## ddx5 (RNA helicase) in Danio rerio

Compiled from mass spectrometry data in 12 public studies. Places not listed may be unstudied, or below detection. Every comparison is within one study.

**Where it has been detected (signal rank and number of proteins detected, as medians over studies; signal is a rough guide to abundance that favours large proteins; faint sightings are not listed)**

PAC2 cells | #270 of 6400 (1 study)
larva | #200 of 1300 (1 study)
endothelial cells | #430 of 2000 (1 study)
testis | #330 of 1100 (1 study)
liver | #790 of 5200 (1 study)
embryo | #440 of 1500 (3 studies, 220 to 750)
larval trunk | #1200 of 5700 (1 study)
atrium | #1300 of 5300 (1 study)
ventricle | #1600 of 5000 (1 study)
sperm | #1600 of 4700 (1 study)

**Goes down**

zebrafish PAC2 embryonic cell line cultured cells; day 28 (late stationary phase) vs day 4 (early exponential phase): 2.2× (n=3)
zebrafish PAC2 embryonic cell line cultured cells; day 18 (early stationary phase) vs day 7 (mid-exponential phase): 1.9× (n=3)

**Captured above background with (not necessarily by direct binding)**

BONCAT (DBCO-agarose click) pull-downs from whole zebrafish larvae; AHA-labeled (4 mM, 48 h) vs unlabeled control: 19× (n=3)